== manY, PTS system mannose-specific EIIC component, Escherichia coli [P69801] ==

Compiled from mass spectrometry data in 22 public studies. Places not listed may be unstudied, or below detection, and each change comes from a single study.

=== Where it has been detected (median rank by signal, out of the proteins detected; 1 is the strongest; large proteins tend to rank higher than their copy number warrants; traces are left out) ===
• biofilm | #710 of 2400 (1 study)
• cultured cells (Escherichia coli with Escherichia phage hildybeyeler) | #850 of 2400 (1 study)
• cultured cells | #820 of 2100 (19 studies, middle half 560 to 1000)

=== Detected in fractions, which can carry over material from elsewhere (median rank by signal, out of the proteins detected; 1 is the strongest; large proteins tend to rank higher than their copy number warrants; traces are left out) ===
• cultured cells, insoluble fraction | #290 of 1900 (1 study)

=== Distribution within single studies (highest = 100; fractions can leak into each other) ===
• fractions of cultured cells: Tris/Triton X-100-soluble fraction 100

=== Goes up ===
• Escherichia coli K-12 cells; editing-deficient IleRS vs wild-type IleRS, both with clpB deletion and norvaline added: 2-fold (n=4)
• Escherichia coli BW25113 cells grown in Mueller Hinton broth, exponential phase; tolC ybjP double deletion vs wild type, exponential phase: 1.5-fold (n=3)
• Escherichia coli K-12 MG1655 cells in late stationary phase LB culture; tsp deletion vs wild type: 1.5-fold (n=3)

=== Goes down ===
• Escherichia coli MG1655 cells grown in LB; dnaKJ deletion vs wild type: 9.5-fold (n=2)
• Escherichia coli MG1655 cells grown in LB; dnaKJ and lon deletion vs wild type: 11-fold (n=2)
• Escherichia coli MG1655 cultures; ssrA deletion vs wild type, mid-log in LB: 1.5-fold (n=3)
• uropathogenic Escherichia coli CFT073 cells grown in MOPS glucose minimal medium; fur deletion vs wild type, anaerobic growth: 1.7-fold (n=3)
• uropathogenic Escherichia coli CFT073 cells grown in MOPS glucose minimal medium; ryhB deletion vs wild type, anaerobic growth: 4.9-fold (n=3)
• uropathogenic Escherichia coli CFT073 cells grown in MOPS glucose minimal medium; fur ryhB double deletion vs wild type, anaerobic growth: 4.7-fold (n=3)
• Escherichia coli K-12 MG1655 cells grown in MOPS glucose minimal medium; aerobic vs anaerobic growth, wild type: 2.6-fold (n=3)
• Escherichia coli ATCC 25922 grown to early stationary phase in Mueller-Hinton broth; nitroxoline-resistant mutant M1 vs wild type: 1.7-fold (n=4)
• Escherichia coli ATCC 25922 grown to early stationary phase in Mueller-Hinton broth; nitroxoline-resistant mutant M7 vs wild type: 2.1-fold (n=4)
• Escherichia coli ATCC 25922 grown to early stationary phase in Mueller-Hinton broth; nitroxoline-resistant mutant M10 vs wild type: 4-fold (n=4)

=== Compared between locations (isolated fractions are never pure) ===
• Escherichia coli K-12 MG1655 cells grown in LB to early stationary phase; Tris/Triton X-100-soluble fraction vs Tris-soluble fraction: quantified only in Triton-soluble (n=3)